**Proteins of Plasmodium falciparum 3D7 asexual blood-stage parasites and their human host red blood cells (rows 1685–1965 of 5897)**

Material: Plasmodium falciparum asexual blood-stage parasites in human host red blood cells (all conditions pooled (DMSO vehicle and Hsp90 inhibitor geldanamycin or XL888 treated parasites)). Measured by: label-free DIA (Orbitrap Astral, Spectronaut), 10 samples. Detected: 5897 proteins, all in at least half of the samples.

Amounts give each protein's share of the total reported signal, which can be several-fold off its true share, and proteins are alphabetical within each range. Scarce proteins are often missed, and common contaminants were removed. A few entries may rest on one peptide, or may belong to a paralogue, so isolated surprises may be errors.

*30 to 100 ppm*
- Long-chain-fatty-acid--CoA ligase 4 (ACSL4) from Homo sapiens
- AP-2 complex subunit sigma (AP2S1) from Homo sapiens
- ADP-ribosylation factor 5 (ARF5) from Homo sapiens
- Arfaptin-1 (ARFIP1) from Homo sapiens
- ADP-ribosylation factor-like protein 15 (ARL15) from Homo sapiens
- Actin-related protein 2/3 complex subunit 4 (ARPC4) from Homo sapiens
- Phospholipid-transporting ATPase IG (ATP11C) from Homo sapiens
- V-type proton ATPase 116 kDa subunit a 1 (ATP6V0A1) from Homo sapiens
- Vesicle transport protein SEC20 (BNIP1) from Homo sapiens
- Small membrane A-kinase anchor protein (C2orf88) from Homo sapiens
- Carbonic anhydrase 3 (CA3) from Homo sapiens
- Histone-arginine methyltransferase CARM1 (CARM1) from Homo sapiens
- Charged multivesicular body protein 4a (CHMP4A) from Homo sapiens
- CB1 cannabinoid receptor-interacting protein 1 (CNRIP1) from Homo sapiens
- COP9 signalosome complex subunit 5 (COPS5) from Homo sapiens
- COP9 signalosome complex subunit 6 (COPS6) from Homo sapiens
- Carnitine O-palmitoyltransferase 1, liver isoform (CPT1A) from Homo sapiens
- Adapter molecule crk (CRK) from Homo sapiens
- Cytokine receptor-like factor 3 (CRLF3) from Homo sapiens
- Aspartate--tRNA ligase, cytoplasmic (DARS1) from Homo sapiens
- Diacylglycerol kinase alpha (DGKA) from Homo sapiens
- Dehydrogenase/reductase SDR family member 11 (DHRS11) from Homo sapiens
- Protein diaphanous homolog 1 (DIAPH1) from Homo sapiens
- DnaJ homolog subfamily A member 4 (DNAJA4) from Homo sapiens
- DnaJ homolog subfamily B member 1 (DNAJB1) from Homo sapiens
- DnaJ homolog subfamily C member 13 (DNAJC13) from Homo sapiens
- Thymidylate kinase (DTYMK) from Homo sapiens
- EH domain-containing protein 1 (EHD1) from Homo sapiens
- Eukaryotic translation initiation factor 2 subunit 2 (EIF2S2) from Homo sapiens
- Eukaryotic translation initiation factor 5 (EIF5) from Homo sapiens
- Eukaryotic translation initiation factor 6 (EIF6) from Homo sapiens
- Epidermal growth factor receptor substrate 15-like 1 (EPS15L1) from Homo sapiens
- Erbin (ERBIN) from Homo sapiens
- ER lumen protein-retaining receptor (ERD2) from Plasmodium falciparum
- Phenylalanine--tRNA ligase beta subunit (FARSB) from Homo sapiens
- Neutral alpha-glucosidase AB (GANAB) from Homo sapiens
- Glutamate--cysteine ligase catalytic subunit (GCLC) from Homo sapiens
- Rab GDP dissociation inhibitor beta (GDI2) from Homo sapiens
- Guanine nucleotide-binding protein-like 1 (GNL1) from Homo sapiens
- Histone H1.5 (H1-5) from Homo sapiens
- Hemoglobin subunit mu (HBM) from Homo sapiens
- Adenosine 5'-monophosphoramidase HINT1 (HINT1) from Homo sapiens
- Heterogeneous nuclear ribonucleoprotein H (HNRNPH1) from Homo sapiens
- Janus kinase and microtubule-interacting protein 1 (JAKMIP1) from Homo sapiens
- Importin subunit alpha-7 (KPNA6) from Homo sapiens
- Galectin-9 (LGALS9) from Homo sapiens
- U6 snRNA-associated Sm-like protein LSm5 (LSM5) from Plasmodium falciparum
- Latexin (LXN) from Homo sapiens
- Microtubule-associated protein RP/EB family member 1 (MAPRE1) from Homo sapiens
- Acyl-coenzyme A thioesterase MBLAC2 (MBLAC2) from Homo sapiens
- Methionine aminopeptidase 1b (METAP1b) from Plasmodium falciparum
- Microsomal glutathione S-transferase 2 (MGST2) from Homo sapiens
- Mannose-P-dolichol utilization defect 1 protein (MPDU1) from Homo sapiens
- Merozoite surface protein 2 (MSP2) from Plasmodium falciparum
- Myc proto-oncogene protein (MYC) from Homo sapiens
- Nucleosome assembly protein 1-like 4 (NAP1L4) from Homo sapiens
- Platelet-activating factor acetylhydrolase IB subunit alpha2 (PAFAH1B2) from Homo sapiens
- Poly(rC)-binding protein 2 (PCBP2) from Homo sapiens
- Programmed cell death protein 6 (PDCD6) from Homo sapiens
- 2',5'-phosphodiesterase 12 (PDE12) from Homo sapiens
- Pre-rRNA-processing protein TSR2, putative (PF3D7_0106400) from Plasmodium falciparum
- Cold-shock protein, putative (PF3D7_0109600) from Plasmodium falciparum
- Uncharacterized protein (PF3D7_0113200) from Plasmodium falciparum
- Exported protein (Hyp9) (PF3D7_0201500) from Plasmodium falciparum
- Knob associated heat shock protein 40 (PF3D7_0201800) from Plasmodium falciparum
- Plasmodium RESA N-terminal domain-containing protein (PF3D7_0204200) from Plasmodium falciparum
- Uncharacterized protein PF3D7_0207100 (PF3D7_0207100) from Plasmodium falciparum
- Serine repeat antigen 3 (PF3D7_0207800) from Plasmodium falciparum
- Arginyl-tRNA--protein transferase (PF3D7_0212900) from Plasmodium falciparum
- DnaJ protein, putative (PF3D7_0220100) from Plasmodium falciparum
- Cytoadherence linked asexual protein 2 (PF3D7_0220800) from Plasmodium falciparum
- Pre-mRNA-splicing factor PRP46, putative (PF3D7_0302000) from Plasmodium falciparum
- Plasmoredoxin (PF3D7_0303600) from Plasmodium falciparum
- GRIP and coiled-coil domain-containing protein (PF3D7_0305200) from Plasmodium falciparum
- GLTSCR protein conserved domain-containing protein (PF3D7_0306100) from Plasmodium falciparum
- DNA polymerase delta small subunit, putative (PF3D7_0308000) from Plasmodium falciparum
- Carnosine N-methyltransferase (PF3D7_0309300) from Plasmodium falciparum
- Trafficking protein particle complex subunit (PF3D7_0310700) from Plasmodium falciparum
- Phosphatidylinositol 3- and 4-kinase, putative (PF3D7_0311300) from Plasmodium falciparum
- HSP20-like chaperone, putative (PF3D7_0314000) from Plasmodium falciparum
- Uncharacterized protein (PF3D7_0319900) from Plasmodium falciparum
- Protein transport protein SEC22 (PF3D7_0320100) from Plasmodium falciparum
- Uncharacterized protein (PF3D7_0403600) from Plasmodium falciparum
- Protein phosphatase 1 regulatory subunit 21 N-terminal domain-containing protein (PF3D7_0406700) from Plasmodium falciparum
- peptidyl-tRNA hydrolase (PF3D7_0407200) from Plasmodium falciparum
- Serine/threonine-protein phosphatase PGAM5, mitochondrial (PF3D7_0413500) from Plasmodium falciparum
- RNA-binding protein NOB1, putative (PF3D7_0418700) from Plasmodium falciparum
- Protein YIPF (PF3D7_0419500) from Plasmodium falciparum
- non-specific serine/threonine protein kinase (PF3D7_0424500) from Plasmodium falciparum
- Trafficking protein particle complex subunit 8, putative (PF3D7_0505100) from Plasmodium falciparum
- Pre-mRNA-splicing factor CWC2, putative (PF3D7_0515000) from Plasmodium falciparum
- Glideosome-associated protein 40, putative (PF3D7_0515700) from Plasmodium falciparum
- BolA-like protein, putative (PF3D7_0515800) from Plasmodium falciparum
- Phosducin-like protein 1, putative (PF3D7_0516400) from Plasmodium falciparum
- Protein phosphatase PPM9, putative (PF3D7_0520100) from Plasmodium falciparum
- Mediator of RNA polymerase II transcription subunit 17, putative (PF3D7_0520200) from Plasmodium falciparum
- ATP-dependent RNA helicase (PF3D7_0521700) from Plasmodium falciparum
- Pre-mRNA-splicing factor BUD31, putative (PF3D7_0522800) from Plasmodium falciparum
- 50S ribosomal protein L12, apicoplast, putative (PF3D7_0524600) from Plasmodium falciparum
- Suppressor of forked domain-containing protein (PF3D7_0526500) from Plasmodium falciparum
- SAC3 domain-containing protein, putative (PF3D7_0602600) from Plasmodium falciparum
- E2 ubiquitin-conjugating enzyme (PF3D7_0606200) from Plasmodium falciparum
- RNA-binding protein 25, putative (PF3D7_0610200) from Plasmodium falciparum
- Protein kinase (PF3D7_0611800) from Plasmodium falciparum
- Thiamine-phosphate synthase, putative (PF3D7_0614000) from Plasmodium falciparum
- Pre-mRNA-splicing factor CWF7, putative (PF3D7_0614400) from Plasmodium falciparum
- Kinetochore protein NDC80 (PF3D7_0616200) from Plasmodium falciparum
- Separase (PF3D7_0626000) from Plasmodium falciparum
- 6-pyruvoyltetrahydropterin synthase (PF3D7_0628000) from Plasmodium falciparum
- Cullin-like protein, putative (PF3D7_0629800) from Plasmodium falciparum
- Sporozoite threonine and asparagine-rich protein (PF3D7_0702300) from Plasmodium falciparum
- Centrin, putative (PF3D7_0702900) from Plasmodium falciparum
- Uncharacterized protein (PF3D7_0703300) from Plasmodium falciparum
- E3 ubiquitin-protein ligase (PF3D7_0704600) from Plasmodium falciparum
- non-specific serine/threonine protein kinase (PF3D7_0708300) from Plasmodium falciparum
- GTP-binding translation elongation factor tu family protein, putative (PF3D7_0715600) from Plasmodium falciparum
- Cation diffusion facilitator family protein, putative (PF3D7_0715900) from Plasmodium falciparum
- RNA-binding protein, putative (PF3D7_0716000) from Plasmodium falciparum
- P53 and DNA damage-regulated protein 1 (PF3D7_0720200) from Plasmodium falciparum
- NE-rich protein (PF3D7_0723800) from Plasmodium falciparum
- RNA-binding protein, putative (PF3D7_0723900) from Plasmodium falciparum
- Ubiquitin carboxyl-terminal hydrolase, putative (PF3D7_0726500) from Plasmodium falciparum
- mRNA m(6)A methyltransferase (PF3D7_0729500) from Plasmodium falciparum
- AP2 domain transcription factor AP2-L, putative (PF3D7_0730300) from Plasmodium falciparum
- Serine/threonine-protein phosphatase (PF3D7_0802800) from Plasmodium falciparum
- ABC1 family, putative (PF3D7_0810200) from Plasmodium falciparum
- Histone-arginine methyltransferase CARM1, putative (PF3D7_0811500) from Plasmodium falciparum
- Vacuolar protein sorting-associated protein 9, putative (PF3D7_0815800) from Plasmodium falciparum
- Cleavage and polyadenylation specificity factor subunit 2 (PF3D7_0819000) from Plasmodium falciparum
- RWD domain-containing protein, putative (PF3D7_0823100) from Plasmodium falciparum
- CCAAT-binding factor domain-containing protein (PF3D7_0824800) from Plasmodium falciparum
- Helicase SKI2W, putative (PF3D7_0909900) from Plasmodium falciparum
- Selenide water dikinase, putative (PF3D7_0910400) from Plasmodium falciparum
- Cytosolic Fe-S cluster assembly factor NBP35, putative (PF3D7_0910800) from Plasmodium falciparum
- CRAL/TRIO domain-containing protein, putative (PF3D7_0920700) from Plasmodium falciparum
- U4/U6 snRNA-associated-splicing factor, putative (PF3D7_0920900) from Plasmodium falciparum
- Ribosome production factor 1, putative (PF3D7_0921800) from Plasmodium falciparum
- Uncharacterized protein (PF3D7_0921900) from Plasmodium falciparum
- DNA helicase (PF3D7_0934100) from Plasmodium falciparum
- Erythrocyte membrane protein 1, PfEMP1 (PF3D7_1000100) from Plasmodium falciparum
- PPPDE peptidase, putative (PF3D7_1006900) from Plasmodium falciparum
- Histone deacetylase 2 (PF3D7_1008000) from Plasmodium falciparum
- protein-serine/threonine phosphatase (PF3D7_1012700) from Plasmodium falciparum
- DNA polymerase (PF3D7_1017000) from Plasmodium falciparum
- Pre-mRNA-splicing factor RDS3, putative (PF3D7_1018500) from Plasmodium falciparum
- RNA-binding protein 34, putative (PF3D7_1020000) from Plasmodium falciparum
- RNA-binding protein, putative (PF3D7_1022000) from Plasmodium falciparum
- U3 small nucleolar ribonucleoprotein protein MPP10, putative (PF3D7_1027100) from Plasmodium falciparum
- Leucine-rich repeat protein (PF3D7_1032800) from Plasmodium falciparum
- Pre-mRNA-splicing factor CEF1, putative (PF3D7_1033600) from Plasmodium falciparum
- Sec1 family protein, putative (PF3D7_1034000) from Plasmodium falciparum
- Pfmc-2TM Maurer's cleft two transmembrane protein (PF3D7_1039700) from Plasmodium falciparum
- Plasmodium RESA N-terminal domain-containing protein (PF3D7_1102500) from Plasmodium falciparum
- Actin-like protein, putative (PF3D7_1103600) from Plasmodium falciparum
- Actin-like protein, putative (PF3D7_1110700) from Plasmodium falciparum
- Rhomboid-like protease (PF3D7_1114100.1) from Plasmodium falciparum
- Rhoptry neck protein 4 (PF3D7_1116000) from Plasmodium falciparum
- Splicing factor U2AF small subunit, putative (PF3D7_1119300) from Plasmodium falciparum
- Alpha/beta hydrolase fold domain containing protein, putative (PF3D7_1120400) from Plasmodium falciparum
- Ubiquitin-like domain-containing protein (PF3D7_1125200) from Plasmodium falciparum
- XTBD domain-containing protein, putative (PF3D7_1125900) from Plasmodium falciparum
- Conserved oligomeric Golgi complex subunit 2 (PF3D7_1130500) from Plasmodium falciparum
- Ubiquitin-like protein, putative (PF3D7_1132000) from Plasmodium falciparum
- Uncharacterized protein (PF3D7_1133100) from Plasmodium falciparum
- PH domain-containing protein (PF3D7_1141300) from Plasmodium falciparum
- J domain-containing protein (PF3D7_1142100) from Plasmodium falciparum
- Methyltransferase, putative (PF3D7_1142700) from Plasmodium falciparum
- Uncharacterized protein (PF3D7_1147300) from Plasmodium falciparum
- RESA-like protein with PHIST and DnaJ domains (PF3D7_1201100) from Plasmodium falciparum
- Mitochondrial phosphate carrier protein (PF3D7_1202200) from Plasmodium falciparum
- Signal recognition particle 14 kDa protein (PF3D7_1203200) from Plasmodium falciparum
- E3 ubiquitin-protein ligase CHFR (PF3D7_1205500) from Plasmodium falciparum
- Probable cytosolic iron-sulfur protein assembly protein CIAO1 homolog (PF3D7_1209400) from Plasmodium falciparum
- Kelch domain-containing protein (PF3D7_1210600) from Plasmodium falciparum
- Dynein light chain (PF3D7_1213600) from Plasmodium falciparum
- Phospholipid-transporting ATPase (PF3D7_1219600) from Plasmodium falciparum
- Elongator complex protein 3, putative (PF3D7_1227800) from Plasmodium falciparum
- WD repeat-containing protein, putative (PF3D7_1228800) from Plasmodium falciparum
- Multidrug resistance-associated protein 2 (PF3D7_1229100) from Plasmodium falciparum
- Asparagine and aspartate rich protein 1 (PF3D7_1233600) from Plasmodium falciparum
- CHCH domain-containing protein (PF3D7_1234900) from Plasmodium falciparum
- Pre-mRNA-splicing factor SYF1, putative (PF3D7_1235900) from Plasmodium falciparum
- SUMO-activating enzyme subunit (PF3D7_1237000) from Plasmodium falciparum
- Protein kinase (PF3D7_1237500) from Plasmodium falciparum
- Periodic tryptophan protein 1, putative (PF3D7_1237600) from Plasmodium falciparum
- HD superfamily phosphohydrolase protein, putative (PF3D7_1239000) from Plasmodium falciparum
- RNA-binding protein, putative (PF3D7_1241400) from Plasmodium falciparum
- ATP-dependent RNA helicase DBP9, putative (PF3D7_1241800) from Plasmodium falciparum
- Ankyrin-repeat protein, putative (PF3D7_1245900) from Plasmodium falciparum
- THO complex subunit 2, putative (PF3D7_1249800) from Plasmodium falciparum
- Gamete antigen 27/25 (PF3D7_1302100) from Plasmodium falciparum
- SNARE protein, putative (PF3D7_1303200.1) from Plasmodium falciparum
- PI3K/PI4K catalytic domain-containing protein (PF3D7_1303800) from Plasmodium falciparum
- RNA-binding protein, putative (PF3D7_1320900) from Plasmodium falciparum
- Palmitoyltransferase (PF3D7_1321400) from Plasmodium falciparum
- WD repeat-containing protein, putative (PF3D7_1326100) from Plasmodium falciparum
- RNA-binding protein, putative (PF3D7_1326300) from Plasmodium falciparum
- Chromatin assembly factor 1 subunit B, putative (PF3D7_1329300) from Plasmodium falciparum
- DnaJ protein, putative (PF3D7_1330300) from Plasmodium falciparum
- Syntaxin, Qa-SNARE family (PF3D7_1332000) from Plasmodium falciparum
- Trafficking protein particle complex subunit 2, putative (PF3D7_1332300) from Plasmodium falciparum
- U3 small nucleolar RNA-associated protein 4, putative (PF3D7_1333600) from Plasmodium falciparum
- 1-deoxy-D-xylulose-5-phosphate synthase (PF3D7_1337200) from Plasmodium falciparum
- DOT1 domain-containing protein (PF3D7_1338700) from Plasmodium falciparum
- Ras-related protein Rab-11B (PF3D7_1340700) from Plasmodium falciparum
- Oxidation resistance protein 1 (PF3D7_1344100) from Plasmodium falciparum
- VPS13 domain-containing protein, putative (PF3D7_1346400) from Plasmodium falciparum
- Intron-binding protein aquarius, putative (PF3D7_1352700) from Plasmodium falciparum
- V-type proton ATPase 21 kDa proteolipid subunit, putative (PF3D7_1354400) from Plasmodium falciparum
- RNA-binding protein, putative (PF3D7_1360100) from Plasmodium falciparum
- EF-hand domain-containing protein (PF3D7_1364400) from Plasmodium falciparum
- Arabinogalactan protein (PF3D7_1368900) from Plasmodium falciparum
- Uncharacterized protein (PF3D7_1371900) from Plasmodium falciparum
- Atypical protein kinase, ABC-1 family, putative (PF3D7_1414500) from Plasmodium falciparum
- DNA-directed RNA polymerases I and III subunit RPAC2, putative (PF3D7_1415200) from Plasmodium falciparum
- Uncharacterized protein (PF3D7_1419400) from Plasmodium falciparum
- Myosin-specific chaperone UNC, putative (PF3D7_1420200) from Plasmodium falciparum
- Enoyl-CoA hydratase, putative (PF3D7_1425200) from Plasmodium falciparum
- HP12 protein homolog, putative (PF3D7_1432800) from Plasmodium falciparum
- Zinc finger protein, putative (PF3D7_1433400) from Plasmodium falciparum
- DNA topoisomerase 2 (PF3D7_1433500) from Plasmodium falciparum
- Cleavage and polyadenylation specificity factor subunit 3, putative (PF3D7_1438500) from Plasmodium falciparum
- Glutaminyl-peptide cyclotransferase, putative (PF3D7_1446900) from Plasmodium falciparum
- SNARE protein, putative (PF3D7_1448600) from Plasmodium falciparum
- Uncharacterized protein (PF3D7_1454200) from Plasmodium falciparum
- AP-1 complex subunit gamma, putative (PF3D7_1455500) from Plasmodium falciparum
- SCD domain-containing protein (PF3D7_1456500) from Plasmodium falciparum
- Uncharacterized protein (PF3D7_1456900) from Plasmodium falciparum
- Large ribosomal subunit nuclear export factor, putative (PF3D7_1457700) from Plasmodium falciparum
- Uncharacterized protein (PF3D7_1457900) from Plasmodium falciparum
- Zinc finger protein, putative (PF3D7_1458600) from Plasmodium falciparum
- Inner membrane complex sub-compartment protein 3 (PF3D7_1460600) from Plasmodium falciparum
- Uncharacterized protein (PF3D7_1462200) from Plasmodium falciparum
- YL1 nuclear protein, putative (PF3D7_1464000) from Plasmodium falciparum
- ATP-dependent zinc metalloprotease FTSH, putative (PF3D7_1464900) from Plasmodium falciparum
- Shewanella-like protein phosphatase 1, putative (PF3D7_1469200) from Plasmodium falciparum
- Nucleoporin NUP116/NSP116, putative (PF3D7_1473700) from Plasmodium falciparum
- Plasmodium RESA N-terminal domain-containing protein (PF3D7_1477500) from Plasmodium falciparum
- Adenylate kinase isoenzyme 6 homolog (PFA_0530c) from Plasmodium falciparum
- AP2/ERF domain-containing protein PFD0985w (PFD0985w) from Plasmodium falciparum
- tRNA (guanine(37)-N(1))-methyltransferase (PFI0700c) from Plasmodium falciparum
- ATP-dependent 6-phosphofructokinase, muscle type (PFKM) from Homo sapiens
- Merozoite surface protein P38 (PFS38) from Plasmodium falciparum
- Phosphatidylinositol 4-phosphate 5-kinase (PIP5K) from Plasmodium falciparum
- Phospholipid scramblase 1 (PLSCR1) from Homo sapiens
- Peptidyl-prolyl cis-trans isomerase H (PPIH) from Homo sapiens
- Serine/threonine-protein phosphatase 2A 56 kDa regulatory subunit beta isoform (PPP2R5B) from Homo sapiens
- Serine/threonine-protein phosphatase 6 catalytic subunit (PPP6C) from Homo sapiens
- Bone marrow proteoglycan (PRG2) from Homo sapiens
- Proteasome subunit beta type-3 (PSMB3) from Homo sapiens
- Proteasome subunit beta type-4 (PSMB4) from Homo sapiens
- 26S proteasome regulatory subunit 8 (PSMC5) from Homo sapiens
- 26S proteasome non-ATPase regulatory subunit 10 (PSMD10) from Homo sapiens
- Prostaglandin E synthase 3 (PTGES3) from Homo sapiens
- Ras-related protein Rab-14 (RAB14) from Homo sapiens
- Rab3 GTPase-activating protein non-catalytic subunit (RAB3GAP2) from Homo sapiens
- Ras-related protein Rab-5B (RAB5b) from Plasmodium falciparum
- Large ribosomal subunit protein uL1 (RPL10A) from Homo sapiens
- Ribonuclease P protein subunit p38 (RPP38) from Homo sapiens
- RNA-splicing ligase RtcB homolog (RTCB) from Plasmodium falciparum
- Reticulon-4 (RTN4) from Homo sapiens
- Saccharopine dehydrogenase-like oxidoreductase (SCCPDH) from Homo sapiens
- Sec1 family domain-containing protein 1 (SCFD1) from Homo sapiens
- SEC14-like protein 4 (SEC14L4) from Homo sapiens
- Monocarboxylate transporter 1 (SLC16A1) from Homo sapiens
- Small integral membrane protein 5 (SMIM5) from Homo sapiens
- Syntaxin-4 (STX4) from Homo sapiens
- Synaptogyrin-1 (SYNGR1) from Homo sapiens
- Transport and Golgi organization protein 2 homolog (TANGO2) from Homo sapiens
- Transmembrane emp24 domain-containing protein 10 (TMED10) from Homo sapiens
- Thioredoxin-related transmembrane protein 1 (TMX1) from Homo sapiens
- Trafficking protein particle complex subunit 5 (TRAPPC5) from Plasmodium falciparum
- Titin (TTN) from Homo sapiens
- Thioredoxin reductase 1, cytoplasmic (TXNRD1) from Homo sapiens
- Ubiquitin carboxyl-terminal hydrolase isozyme L5 (UCHL5) from Homo sapiens
- Ubiquitin carboxyl-terminal hydrolase 7 (USP7) from Homo sapiens
- Probable U3 small nucleolar RNA-associated protein 11 (UTP11) from Plasmodium falciparum
- Vesicle-associated membrane protein 2 (VAMP2) from Homo sapiens
- Vesicle-associated membrane protein-associated protein A (VAPA) from Homo sapiens
- Serine/threonine-protein kinase WNK1 (WNK1) from Homo sapiens
- Pre-mRNA-splicing factor SYF1 (XAB2) from Homo sapiens